TBS1 – Uncharacterized transcriptional regulatory protein TBS1, Saccharomyces cerevisiae

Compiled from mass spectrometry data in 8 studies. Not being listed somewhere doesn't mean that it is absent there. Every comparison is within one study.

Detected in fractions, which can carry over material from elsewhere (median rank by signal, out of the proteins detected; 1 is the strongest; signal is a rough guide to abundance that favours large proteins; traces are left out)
  cultured cells, chromatin; rank 920 of 4600 (1 study)

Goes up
  clarified lysate of Saccharomyces cerevisiae BY4742 cells from log-phase culture; desiccated and rehydrated soluble fraction vs total lysate: 2x (n=3)
  whole cells of Saccharomyces cerevisiae strain BY4741; oleate vs glucose as carbon source: 2.3x (n=4)

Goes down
  Saccharomyces cerevisiae chemostat cultures at dilution rate 0.2 per hour; nitrogen limitation (C/N 30) vs carbon limitation: 1.6x (n=2)
  Saccharomyces cerevisiae chemostat cultures at dilution rate 0.2 per hour; nitrogen limitation (C/N 50) vs carbon limitation: 1.7x (n=2)
  Saccharomyces cerevisiae chemostat cultures at dilution rate 0.2 per hour; nitrogen limitation (C/N 115) vs carbon limitation: 1.7x (n=2)
  chromatin fraction of alpha-factor G1-arrested Saccharomyces cerevisiae cells; Zeocin vs untreated, in wild-type cells: 2.2x (n=3)

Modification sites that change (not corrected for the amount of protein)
  S193 phosphorylation (P38114): Saccharomyces cerevisiae wild-type cells grown in synthetic dextrose complete medium; nitrogen starvation vs exponential growth, wild type: 3.6x lower (n=6)
  S214 phosphorylation (P38114): Saccharomyces cerevisiae BY4741 cells; starvation vs exponential growth: 2x lower (n=2)
  S483 phosphorylation (P38114): Saccharomyces cerevisiae cells grown in SD medium; 8 days of starvation vs exponential growth, both untreated: 3.1x higher (n=3)